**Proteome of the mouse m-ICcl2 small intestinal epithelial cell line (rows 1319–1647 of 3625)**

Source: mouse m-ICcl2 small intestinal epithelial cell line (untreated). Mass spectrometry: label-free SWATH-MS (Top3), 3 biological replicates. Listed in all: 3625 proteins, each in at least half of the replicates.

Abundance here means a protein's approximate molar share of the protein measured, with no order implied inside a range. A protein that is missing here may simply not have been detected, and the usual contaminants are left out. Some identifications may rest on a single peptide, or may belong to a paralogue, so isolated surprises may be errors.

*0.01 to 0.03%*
  Abat
  Abcb1a
  Acad9
  Acin1
  Acp6
  Acsl3
  Acy1
  Adi1
  Adrm1
  Agps
  Aimp2
  Akr7a2
  Aldh16a1
  Aldh1l2
  Aldh3a2
  Ank3
  Ano6
  Ap1g1
  Ap1m1
  Ap3b1
  Apool
  Arf5
  Arhgef2
  Arl1
  Arpc1a
  Asl
  Atp5f1e
  Atp5if1
  Atp6v1f
  Atxn1l
  Baiap2l1
  Baz1b
  Bcas2
  Bin1
  Bysl
  Camk2d
  Capg
  Casp3
  Casp8
  Cast
  Cbr3
  Cbr4
  Cd81
  Cdc42bpb
  Cdh17
  Cdk4
  Cfdp1
  Chp1
  Cisd2
  Clint1
  Clpx
  Cnn1
  Coa7
  Coasy
  Cobl
  Copg1
  Copg2
  Cops3
  Crat
  Creg1
  Crk
  Crkl
  Csnk1a1
  Cstf1
  Ctbp1
  Ctnna2
  Ctnnbl1
  Cul1
  Cyp2c55
  Cyrib
  Dbnl
  Dctn1
  Ddx19a
  Ddx3x
  Ddx47
  Denr
  Derl1
  Dhcr7
  Dhrs7b
  Dkc1
  Dnaja3
  Dnajb11
  Dnajc9
  Dnm1l
  Dnm2
  Drg1
  Dusp3
  Dync1li2
  Dynlrb1
  Ebna1bp2
  Ebp
  Eef1e1
  Eif1ax
  Elp1
  Emc2
  Erap1
  Erp44
  Etfdh
  F11r
  Faf2
  Fahd1
  Fam136a
  Fam98b
  Fip1l1
  Fis1
  Fkbp8
  Flot1
  Ftsj3
  G3bp2
  Gcdh
  Gclc
  Gfpt1
  Glrx5
  Glyr1
  Gmfb
  Gpx1
  Grn
  Gss
  Hacd3
  Hat1
  Hdac1
  Hdac2
  Heatr5b
  Hgs
  Hmga2
  Hnrnpul1
  Hspa14
  Hspbp1
  Iap
  Iars2
  Igbp1
  Igf2bp1
  Igf2bp2
  Igf2r
  Ik
  Ipo9
  Ist1
  Isyna1
  Itga2
  Ivd
  Jpt1
  Jup
  Kif2a
  Lactb2
  Lamtor1
  Letm1
  Lgmn
  Lima1
  Lmnb2
  Lnpep
  Lpp
  Lsm4
  Luc7l3
  Man2a1
  Mavs
  Mcmbp
  Me2
  Mecr
  Metap2
  Mpc2
  Mrpl11
  Mrpl13
  Mrpl18
  Mrpl2
  Mrpl41
  Mrpl47
  Mrpl49
  Mrpl9
  Mrps22
  Mrps27
  Mrps5
  Msh6
  Msln
  Mthfd2
  Myo1a
  Nans
  Ndufa8
  Ndufab1
  Ndufb11
  Ndufb8
  Ndufb9
  Ndufs7
  Ndufs8
  Nedd8
  Neu1
  Nfkb1
  Nln
  Nrdc
  Nudcd1
  Nup160
  Nup214
  Nup37
  Nup88
  Ogt
  Ostc
  Oxct1
  Pak1ip1
  Papss1
  Papss2
  Parp1
  Pbdc1
  Pcca
  Pcnp
  Pdcd4
  Pdcd6
  Pdxdc1
  Pelp1
  Pes1
  Pfas
  Pgm1
  Pgm2
  Pgm3
  Pgm5
  Phpt1
  Pin4
  Pitpna
  Pitrm1
  Plbd2
  Plgrkt
  Plrg1
  Pold1
  Polr2b
  Polr2e
  Ppig
  Ppih
  Ppm1g
  Ppme1
  Ppp2r1b
  Prex1
  Prkaa1
  Prkar1a
  Prkci
  Prodh
  Prpf38a
  Prpf38b
  Prps2
  Prxl2a
  Psmf1
  Ptpn1
  Ptrh2
  Pxn
  Pygb
  Qdpr
  Qki
  Rad21
  Rae1
  Ranbp3
  Rap1a
  Rer1
  Rfc2
  Rfc5
  Rnpep
  Rock2
  Rpa2
  Rprd1b
  Rrm2
  Rrp12
  Rrs1
  RtcA
  S100a13
  Sart1
  Sart3
  Scamp3
  Sec24a
  Septin9
  Sf3b6
  Slc25a15
  Slc25a20
  Slc2a1
  Slirp
  Smarce1
  Smc4
  Smchd1
  Smndc1
  Snrpb2
  Snrpc
  Snx1
  Snx12
  Spag7
  Spcs2
  Src
  Srp54
  Srsf9
  Stoml2
  Stx12
  Sumo1
  Supt5h
  Syne1
  Synm
  Tbcd
  Tecr
  Thumpd1
  Tial1
  Timm9
  Tmco1
  Tmed2
  Tmed5
  Tmed9
  Tmem11
  Tmsb4x
  Tmx2
  Trappc3
  Trmt112
  Tsg101
  Tst
  Tubb1
  Tyms
  Uba3
  Uba6
  Ube2c
  Ubqln1
  Ubtf
  Ubxn4
  Uchl3
  Ufd1
  Ugp2
  Usp39
  Usp47
  Usp7
  Vps4b
  Vta1
  Vti1b
  Vwa5a
  Wdr12
  Wdr18
  Wdr5
  Xrcc5
  Ythdf3
  Zyx